## Os05g0301700, Os05g0301700 protein, Oryza sativa

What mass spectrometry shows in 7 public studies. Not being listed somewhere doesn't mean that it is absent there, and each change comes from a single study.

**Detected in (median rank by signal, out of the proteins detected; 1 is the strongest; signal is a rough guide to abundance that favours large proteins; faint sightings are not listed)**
- shoot (Oryza sativa with Rhizoctonia solani) — no. 490 of 4300 (1 study)
- shoot — no. 500 of 4300 (1 study)
- seed — no. 1200 of 6000 (1 study)
- seedling — no. 1600 of 4200 (1 study)
- leaf — no. 3300 of 7700 (4 studies, 790 to 5900)

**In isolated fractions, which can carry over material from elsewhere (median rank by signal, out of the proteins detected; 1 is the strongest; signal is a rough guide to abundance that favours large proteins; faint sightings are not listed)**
- chloroplasts, membranes — no. 84 of 440 (1 study)
- shoot, extracellular vesicles (Oryza sativa with Rhizoctonia solani) — no. 450 of 3300 (1 study)
- shoot, extracellular vesicles — no. 550 of 3900 (1 study)

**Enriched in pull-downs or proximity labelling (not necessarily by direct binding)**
- pull-downs from native extracts of 2-week-old rice seedlings | pull-down from GPX1-overexpressing line vs wild type | 2.9× (n=3)